Arabidopsis thaliana PDF1.3 (Defensin-like protein 14)

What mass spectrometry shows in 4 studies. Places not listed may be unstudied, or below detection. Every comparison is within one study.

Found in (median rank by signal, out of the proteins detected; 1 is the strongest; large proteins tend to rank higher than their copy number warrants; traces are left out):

* leaf epidermis (Arabidopsis thaliana with Fusarium graminearum) | no. 2400 of 3600 (1 study)

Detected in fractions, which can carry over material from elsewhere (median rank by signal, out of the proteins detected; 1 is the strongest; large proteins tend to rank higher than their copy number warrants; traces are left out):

* rosette, apoplast | no. 190 of 780 (1 study)
* leaf, apoplastic fluid | no. 280 of 1300 (1 study)

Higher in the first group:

* nitrogen starvation vs control with nitrogen, in atg7 knockout — Arabidopsis thaliana plants — 2.1-fold (n=4)